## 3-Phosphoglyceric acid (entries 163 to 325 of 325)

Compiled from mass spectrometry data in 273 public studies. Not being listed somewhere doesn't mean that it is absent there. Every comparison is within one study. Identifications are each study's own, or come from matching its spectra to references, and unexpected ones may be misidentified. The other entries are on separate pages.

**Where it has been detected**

heart left ventricle (Mus musculus); 1 study
cecal contents (Mus musculus with Clostridioides difficile); 1 study
blood serum (Mus musculus with Pseudomonas aeruginosa); 1 study
tumor interstitial fluid (Mus musculus); 1 study
blood (Mus musculus); 1 study
kidney cortex (Mus musculus); 1 study
quadriceps muscle (Mus musculus); 1 study
feces (Mus musculus); 1 study
blood plasma (Mus musculus with Plasmodium chabaudi); 1 study
stress erythroid progenitors (Mus musculus); 1 study
hematopoietic stem and progenitor cells (Mus musculus); 1 study
activated B cells (Mus musculus); 1 study
tumor-infiltrating neutrophils (Mus musculus); 1 study
heart ventricle (Mus musculus); 1 study
subcutaneous adipose tissue (Mus musculus); 1 study
spleen B cells (Mus musculus); 1 study
hypothalamus neurons (Mus musculus); 1 study
dorsal vagal complex (Mus musculus); 1 study
choroid plexus (Mus musculus); 1 study
cultured kidney cells (Mus musculus); 1 study
HY19636 cells (Mus musculus); 1 study
MEL cells (Mus musculus); 1 study
erythroid progenitor cells (Mus musculus); 1 study
cecum (Mus musculus); 1 study
embryonic liver (Mus musculus); 1 study
colon mucosa (Mus musculus); 1 study
stomach contents (Mus musculus); 1 study
peritoneal macrophages (Mus musculus); 1 study
peritoneal macrophages (Mus musculus with Salmonella enterica); 1 study
urine (Mus musculus); 1 study
extensor digitorum longus muscle (Mus musculus); 1 study
soleus muscle (Mus musculus); 1 study
lung tumor-derived cell lines (Mus musculus); 1 study
HY15549 cells (Mus musculus); 1 study
CD4+ T cells (Mus musculus); 1 study
astrocytes (Mus musculus); 1 study
bone marrow-derived macrophages (Mus musculus with Mycobacterium tuberculosis); 1 study
CD8+ T cells (Mus musculus); 1 study
colon (Mus musculus); 1 study
edible part (Musa acuminata); 1 study
skeletal muscle (Oryctolagus cuniculus); 1 study
cultured cells (Plasmodium falciparum); 1 study
infected red blood cells (Plasmodium falciparum); 1 study
cultured cells (Porphyromonas gingivalis); 1 study
fruit (Prunus armeniaca); 1 study
edible part (Prunus persica); 1 study
retina (Rattus norvegicus); 1 study
heart (Rattus norvegicus); 1 study
blood serum (Rattus norvegicus); 1 study
hippocampus (Rattus norvegicus); 1 study
esophageal epithelium (Rattus norvegicus); 1 study
lung (Rattus norvegicus); 1 study
urine (Rattus norvegicus); 1 study
blood plasma (Rattus norvegicus); 1 study
bone mesenchymal stem cells (Rattus norvegicus); 1 study
cultured cells (Salmonella enterica); 1 study
edible part (Solanum lycopersicum); 1 study
edible part (Solanum tuberosum); 1 study
edible part (Spinacia oleracea); 1 study
cultured cells (Staphylococcus aureus); 1 study
cultured cells (Streptococcus gordonii); 1 study
cultured cells (Streptococcus mutans); 1 study
cultured cells (Streptococcus oralis); 1 study
liver (Sus scrofa); 1 study
cultured cells (Synechococcus sp. PCC 7002); 1 study
blood plasma (Tamiasciurus hudsonicus); 1 study
cultured cells (Trypanosoma brucei brucei); 1 study
leaf (Zea mays); 1 study
leaf (Zea mays with Cochliobolus heterostrophus); 1 study
shoot (Zea mays); 1 study
small intestine contents (microbial community with Mus musculus); 1 study
cecal contents (microbial community with Mus musculus); 1 study
feces (microbial community with Mus musculus); 1 study
lake water column (microbial community); 1 study

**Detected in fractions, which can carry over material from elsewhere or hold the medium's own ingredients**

cultured cells, culture medium (Acinetobacter johnsonii); 1 study
cultured cells, culture medium (Acinetobacter radioresistens); 1 study
cultured cells, culture medium (Escherichia coli); 1 study
cardiac fibroblasts, culture medium (Homo sapiens); 1 study
CAR-T cells, culture medium (Homo sapiens); 1 study
cultured cells, culture medium (Veillonella parvula); 1 study
reactor water, culture medium (microbial community); 1 study

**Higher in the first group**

MDI differentiation day 4 vs undifferentiated [mouse 3T3-L1 cells]: 1.9x (n=3)
MDI differentiation day 8 vs undifferentiated [mouse 3T3-L1 cells]: 1.6x (n=3)
day 7 of differentiation vs day 0, control siRNA [mouse 3T3-L1 cells]: 3.2x (n=3)
day 18 of induction therapy (including pegylated asparaginase) vs diagnosis before treatment [cerebrospinal fluid of pediatric acute lymphoblastic leukemia patients]: 1.7x (n=57)
intestinal epithelium-specific TIGAR knockout vs wild type, both with DSS [colon tissue of TIGAR-floxed mice]: 1.7x (n=3)
decapitation and cryopreservation vs focused microwave fixation [cortex of mice]: 2.7x (n=3)
sleep deprivation with recovery sleep vs baseline [cortex of mice]: 2.1x (n=4)
ridA Rid2 Rid7 triple knockout vs wild type [Salmonella enterica serovar Typhimurium cells grown in M9 minimal medium]: 2x (n=6)
MMV397264 vs DMSO [trophozoite-stage Plasmodium falciparum 3D7 parasites in cultured human red blood cells]: 1.6x (n=4)
continuous isoflurane anesthesia vs cervical dislocation [epididymal white adipose tissue of adult male C57BL/6J mice]: 1.8x (n=8)
bupropion vs no drug, both in 30 mM glucose [Schwann cells derived from human pluripotent stem cells]: 4.8x (n=4)
continuous isoflurane anesthesia vs cervical dislocation [liver of adult male C57BL/6J mice]: 8.3x (n=8)
pentobarbital anesthesia vs cervical dislocation [liver of adult male C57BL/6J mice]: 3.8x (n=8)
17 weeks (vehicle, 6 weeks) vs 11 weeks baseline [liver of male ZDF rats]: 2.2x (n=8)
Exoc5 knockdown vs control [canine MDCK kidney cells]: 1.7x (n=6)
SHIN1 (1.25 uM) vs vehicle, both in 2000 nM folic acid [mouse erythroleukemia (MEL) cells]: 2.4x (n=3)
GF109203X vs vehicle, both at 2000 nM folic acid [mouse erythroleukemia (MEL) cells]: 1.8x (n=4)
BCS plus copper chloride vs BCS alone [human NALM6 leukemia cells]: 2.9x (n=3)
fluid shear stress (10 pulses) vs unsheared suspension control [human PC-3 prostate cancer cells]: 1.9x (n=4)
BCS plus copper chloride vs BCS alone [human REH leukemia cells]: 1.8x (n=3)
SC144 vs vehicle, both in monocrotaline rats [right ventricular free wall of adult male rats]: 1.7x (n=10)
early imbibition at 30°C (8 h) vs dry seeds [seeds of Lens culinaris cv. Anicia]: 18000x (n=3)
BCS with CuCl2 rescue vs BCS alone [human SEM leukemia cells]: 1.7x (n=3)
SLC31A1 knockout vs control intergenic sgRNA, both expressing RFP [human SEM leukemia cells expressing RFP]: 1.6x (n=3)
50 uM BCS for 14 days vs vehicle, in AOX-overexpressing cells [human SEM leukemia cells overexpressing AOX]: 1.9x (n=3)
AOX overexpression vs RFP, both treated with 50 uM BCS [human SEM leukemia cells overexpressing AOX vs human SEM leukemia cells expressing RFP]: 3x (n=3)
pyruvate and uridine supplementation vs none, both with 50 uM BCS [human SEM leukemia cells]: 2.2x (n=3)
100 µM TTM (6 h) vs DMSO (2 h) [human SEM leukemia cells]: 2.7x (n=3)
BCS vs vehicle [human SEM leukemia cells]: 1.6x (n=3)
BCS copper chelation (6-8 days) vs vehicle [human SEM B-cell acute lymphoblastic leukemia cells]: 2.3x (n=3)
day 6 vs day 0 of adipogenic differentiation [human SGBS cells during adipogenic differentiation]: 1.7x (n=6)
day 9 vs day 0 of adipogenic differentiation [human SGBS cells during adipogenic differentiation]: 4x (n=6)
day 12 vs day 0 of adipogenic differentiation [human SGBS cells during adipogenic differentiation]: 2.3x (n=6)
rosiglitazone vs no rosiglitazone, both with GW9662 [human SGBS cells differentiated into adipocytes in culture (intracellular extracts)]: 2.1x (n=4)
rosiglitazone vs untreated differentiation [human SGBS cells differentiated in culture into adipocytes]: 17x (n=4)
10 µM MINCH vs untreated [human SGBS cells differentiated in culture into adipocytes]: 2.2x (n=4)
carbon dioxide euthanasia vs cervical dislocation [gastrocnemius skeletal muscle of adult male C57BL/6J mice]: 1.5x (n=8)
isoflurane overdose vs cervical dislocation [gastrocnemius skeletal muscle of adult male C57BL/6J mice]: 1.5x (n=8)
BST204 200 mg/kg plus 5-FU vs 5-FU alone, in tumor-bearing mice [skeletal muscle of BALB/c mice]: 3.8x (n=6)
pasture-finished vs grain-finished [cooked pectoralis profundus muscle of Black Angus cattle]: 2.1x (n=18)
grass-fed (pasture-finished) vs grain-fed [longissimus dorsi muscle (ribeye) of Black Angus cattle]: 16x (n=8)

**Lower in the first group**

Idh3b siRNA vs control siRNA, day 7 of differentiation [mouse 3T3-L1 cells]: 2.6x (n=3)
Ent2 knockout vs wild type, both with TNF-alpha, IL-1alpha and Forodesine [primary astrocytes cultured from brains of postnatal day 1 mice]: 1.7x (n=7)
60 min vs 0 min of insulin infusion, late fasting [blood plasma of fasting northern elephant seals]: 2.7x (n=4)
febrile malaria in transmission season vs asymptomatic infection at end of dry season [blood plasma of Malian individuals infected with Plasmodium falciparum]: 4.3x (n=12)
5-FU vs untreated, in tumor-bearing mice [blood plasma of BALB/c mice]: 1.7x (n=6)
Plasmodium chabaudi infection vs uninfected [plasma of female NZO/HILtJ mice]: 1.7x (n=10)
isoflurane overdose vs cervical dislocation [serum of adult male C57BL/6J mice]: 2.1x (n=7)
ketamine anesthesia vs cervical dislocation [serum of adult male C57BL/6J mice]: 3.1x (n=7)
STZ plus high-fat diet (STAM) vs control at 7 weeks of age [serum of male C57BL/6 STAM-model mice at 7 weeks of age]: 2.6x (n=5)
galactose vs glucose as sole sugar source [Mycobacterium tuberculosis-infected bone marrow-derived macrophages from C57BL/6 mice, differentiated in culture with M-CSF]: 4x (n=3)
PTEN, TP53, CDKN2A and CDKN2B knockout vs wild type, both 4 months old [human iPSC-derived brain organoids]: 2.3x (n=5)
PTEN, TP53 and NF1 knockout vs wild type, all 4 months old [human iPSC-derived brain organoids]: 2x (n=5)
G6pd knockout vs G6pd control [activated splenic naive CD8+ T cells from male C57BL/6J mice, cultured with anti-CD3, anti-CD28 and IL-2 for 24 h]: 33x (n=3)
Pgd knockout vs Pgd flox/flox control [activated splenic CD8+ T cells from mice, cultured 24 h with anti-CD3, anti-CD28 and IL-2]: 2.9x (n=3)
24 h after C. difficile challenge vs before challenge [cecal content of cefoperazone-treated adult C57BL/6 mice]: 3.1x (n=7)
30 h after C. difficile challenge vs before challenge [cecal content of cefoperazone-treated adult C57BL/6 mice]: 4.4x (n=7)
CNS leukemia vs healthy control [cerebrospinal fluid of adult NOD-SCID mice]: 1.7x (n=4)
MIPS15 (1 µM, 5 h) vs DMSO [cultured bloodstream-form Trypanosoma brucei brucei strain 427 cells]: 1.6x (n=4)
concanamycin A vs DMSO, vps27 knockout [Saccharomyces cerevisiae cells grown in SD medium with leucine]: 2.8x (n=4)
5% D-tagatose vs no D-tagatose, both with 0.2% glucose [Streptococcus gordonii DL1 cells grown in chemically defined medium with 0.2% glucose]: 3.6x (n=4)
48 h fasting vs control [gastrocnemius muscle of 4-month-old male C57BL/6J mice]: 2.8x (n=4)
DON vs untreated [HY19636 mouse pancreatic ductal adenocarcinoma cells]: 1.8x (n=3)
DRP-104 vs untreated [HY19636 mouse pancreatic ductal adenocarcinoma cells]: 2.3x (n=3)
infigratinib plus afatinib (24 h) vs DMSO [patient-derived ICC21 intrahepatic cholangiocarcinoma cells]: 1.7x (n=3)
P. falciparum-infected vs uninfected red blood cells, both untreated [magnetically purified Plasmodium falciparum 3D7 trophozoite-infected human red blood cells vs uninfected human red blood cells]: 4.3x (n=3, technical repeats)
SHIN1 (1.25 uM, 48 h) vs vehicle, both in 2000 nM folic acid [human K562 cells]: 1.7x (n=3)
TRACK transgenic vs wild type, both on regular chow [kidney cortex of adult male C57BL/6 mice]: 3x (n=4)
Cochliobolus heterostrophus inoculation vs mock, both at 28°C [leaves of 14-day-old maize plants]: 6.6x (n=6)
Cochliobolus heterostrophus inoculation vs mock, both after heat stress and return to 28°C [leaves of 14-day-old maize plants]: 9.4x (n=4)
hyperoxia (>95% O2) vs room air, saline-treated [lungs of adult female C3H/HeN mice]: 1.8x (n=3)
hyperoxia (>95% O2) vs room air, saline-treated [lungs of adult female C57BL/6 mice]: 6.1x (n=3)
BCS vs vehicle [human NALM6 leukemia cells]: 2.6x (n=3)
BCS vs vehicle [human NALM6 leukemia cells]: 3x (n=3)
monocrotaline with vehicle vs control [right ventricular free wall of adult male rats]: 1.6x (n=10)
BCS with inosine and uridine vs BCS alone [human SEM leukemia cells]: 1.5x (n=3)
day 3 vs day 0 of adipogenic differentiation [human SGBS cells during adipogenic differentiation]: 2.5x (n=6)
5-FU vs untreated, in tumor-bearing mice [skeletal muscle of BALB/c mice]: 6.2x (n=6)
conventional microbiota vs germ-free [urine of adult male Swiss Webster mice]: 1.9x (n=3)

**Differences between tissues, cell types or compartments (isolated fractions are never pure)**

portal vein plasma vs cardiac plasma, both on chow diet [Mus musculus blood plasma]: 2.7x higher (n=8)
galea vs brain, day 3 post-infection [Mus musculus tissue homogenate supernatant]: 4x lower (n=5)
tumor interstitial fluid vs plasma [Mus musculus]: 22x higher (n=14)